Title: ndc1 Nucleoporin NDC1, Danio rerio

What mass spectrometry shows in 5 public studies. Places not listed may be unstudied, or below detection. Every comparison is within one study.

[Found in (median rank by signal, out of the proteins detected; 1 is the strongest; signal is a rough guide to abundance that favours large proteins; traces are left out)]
  liver — #1600 of 5200 (1 study)
  embryo — #2600 of 7700 (1 study)
  PAC2 cells — #2900 of 6400 (1 study)
  sperm — #2600 of 4700 (1 study)
  larval trunk — #4600 of 6800 (1 study)

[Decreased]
  zebrafish PAC2 embryonic cell line cultured cells; day 28 (late stationary phase) vs day 4 (early exponential phase): 1.6x (n=3)
  zebrafish PAC2 embryonic cell line cultured cells; day 18 (early stationary phase) vs day 7 (mid-exponential phase): 2x (n=3)